== Sarcoglycan alpha (SGCA) in Bos taurus ==

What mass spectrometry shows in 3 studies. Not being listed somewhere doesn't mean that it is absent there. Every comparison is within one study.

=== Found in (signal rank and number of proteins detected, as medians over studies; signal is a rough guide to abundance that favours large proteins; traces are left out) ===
• skeletal muscle; no. 520 of 940 (1 study)

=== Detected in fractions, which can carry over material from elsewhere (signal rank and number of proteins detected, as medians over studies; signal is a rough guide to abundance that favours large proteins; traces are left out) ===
• heart, mitochondria; no. 540 of 3500 (1 study)

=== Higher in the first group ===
• primary bovine myoblast lines derived from skeletal muscle and expanded in culture | conventional differentiation medium vs undifferentiated myoblasts in myoblast medium | 1.6-fold (n=2)